## Small ribosomal subunit protein uS4 (rpsD) in Escherichia coli

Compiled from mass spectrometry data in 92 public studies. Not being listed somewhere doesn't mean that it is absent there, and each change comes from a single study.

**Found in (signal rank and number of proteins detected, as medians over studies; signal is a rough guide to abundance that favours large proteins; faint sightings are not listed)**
- cultured cells (Escherichia coli with Escherichia virus T7) — no. 20 of 2700 (1 study)
- cultured cells (Escherichia coli with Escherichia phage hildybeyeler) — no. 22 of 2400 (1 study)
- cultured cells (Escherichia coli with Eggerthella lenta) — no. 22 of 1300 (1 study)
- cultured cells (Escherichia coli with Piromyces finnis) — no. 31 of 1600 (1 study)
- cultured cells — no. 34 of 1600 (72 studies, middle half 22 to 62)
- biofilm — no. 49 of 2100 (2 studies, 32 to 66)
- adhered cells — no. 55 of 1000 (1 study)
- SNU-C5 cells (Homo sapiens with Escherichia coli) — no. 2500 of 9100 (1 study)

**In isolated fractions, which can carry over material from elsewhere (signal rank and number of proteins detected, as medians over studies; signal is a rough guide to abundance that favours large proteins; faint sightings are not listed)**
- cultured cells, 30S ribosomal particles — no. 3 of 1000 (1 study)
- cultured cells, 20S particles — no. 4 of 1100 (1 study)
- cultured cells, 40S particles — no. 10 of 1000 (1 study)
- cultured cells, OOPS interphase — no. 14 of 1100 (1 study)
- cultured cells, membrane vesicles, gradient fraction 2 — no. 12 of 760 (1 study)
- cultured cells, protein aggregates — no. 23 of 2400 (1 study)
- cultured cells, ribosomes — no. 11 of 460 (2 studies, 8 to 14)
- cultured cells, soluble high molecular weight fraction — no. 25 of 1800 (1 study)
- colony biofilm, outer membrane and extracellular matrix — no. 15 of 610 (1 study)
- cultured cells, insoluble fraction — no. 27 of 1500 (4 studies, 7 to 130)
- cultured cells, soluble fraction — no. 34 of 2100 (1 study)
- cultured cells, Tris-soluble fraction — no. 22 of 830 (1 study)
- cultured cells, membrane vesicles, gradient fraction 11 — no. 36 of 1900 (1 study)
- cultured cells, 50S ribosomal particles — no. 27 of 860 (1 study)
- cultured cells, inclusion bodies — no. 40 of 1100 (1 study)
- cultured cells, membrane vesicles, gradient fraction 10 — no. 40 of 1100 (1 study)
- cultured cells, membrane vesicles — no. 47 of 1500 (1 study)
- cultured cells, Tris/SDS-soluble fraction — no. 33 of 650 (1 study)
- cultured cells, membrane vesicles, gradient fraction 8 — no. 58 of 2000 (1 study)
- cultured cells, 50S ribosomal subunits — no. 35 of 560 (1 study)
- cultured cells, membranes — no. 72 of 1600 (2 studies, 65 to 80)
- cultured cells, membrane vesicles, gradient fraction 7 — no. 81 of 2000 (1 study)
- cultured cells, extracellular vesicles — no. 48 of 660 (2 studies, 35 to 62)
- cultured cells, membrane vesicles, gradient fraction 3 — no. 82 of 1600 (1 study)
- cultured cells, membrane vesicles, gradient fraction 6 — no. 110 of 2000 (1 study)
- cultured cells, membrane vesicles, gradient fraction 5 — no. 140 of 2000 (1 study)
- cultured cells, membrane vesicles, gradient fraction 4 — no. 160 of 2000 (1 study)
- cultured cells, biomineralized gold nanoparticles — no. 63 of 230 (1 study)
- culture medium (Escherichia phage lambda with Escherichia coli) — no. 310 of 1500 (1 study)

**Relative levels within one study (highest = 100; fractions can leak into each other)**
- fractions of cultured cells: membrane vesicles, gradient fraction 2 100, membrane vesicles, gradient fraction 11 47, membrane vesicles, gradient fraction 10 41, membrane vesicles 41, down to membrane vesicles, gradient fraction 4 24

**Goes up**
- 90 min outgrowth vs stationary phase (0 min) [Escherichia coli K-12 cells growing in LB]: 3× (n=2)
- corramycin (0.125x MIC) vs DMSO [Escherichia coli ATCC 25922 cells grown in LB to early stationary phase]: 1.6× (n=4)
- glucose plus casamino acids vs glucose only, strain LY177 [Escherichia coli cells grown in M9 minimal medium]: 2.2× (n=3)
- lyophilized vs flash-frozen cell pellets before bead-beating [cultured Escherichia coli K-12 MG1655 cells grown in LB broth]: 5.9× (n=5)
- EPEC-0 infection (2 h) vs uninfected [human SNU-C5 colorectal cancer cells]: 7× (n=2)
- EPEC-1 infection (2 h) vs uninfected [human SNU-C5 colorectal cancer cells]: 35× (n=2)
- EPEC-2 infection (2 h) vs uninfected [human SNU-C5 colorectal cancer cells]: 28× (n=2)
- EPEC-1 TirAA infection (2 h) vs uninfected [human SNU-C5 colorectal cancer cells]: 42× (n=2)

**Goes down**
- 20S particles vs 30S particles, both in rneΔMTS strain [20S particles from sucrose gradients of Escherichia coli K-12 cells vs 30S ribosomal particles from sucrose gradients of Escherichia coli K-12 cells]: 5× (n=3)
- early stationary phase vs exponential phase [OOPS interphase (protein-RNA adducts) from UV-cross-linked Escherichia coli K-12 DH5α cells grown in M9LB medium]: 1.9× (n=3)
- K4M* strain vs K4e parental strain [engineered formatotrophic Escherichia coli K4 strains]: 1.6× (n=3)
- strain LY177 vs strain BW25113, both in glucose [Escherichia coli cells grown in M9 minimal medium]: 3.2× (n=3)

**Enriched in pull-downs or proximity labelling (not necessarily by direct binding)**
- Resc4 pull-down vs column without bait [soluble lysate of Escherichia coli on Ni-NTA columns]: 3.8× (n=2)

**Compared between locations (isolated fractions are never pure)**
- outer membrane vesicles vs parent whole bacteria [Escherichia coli cultured cells]: 6.2× higher (n=3)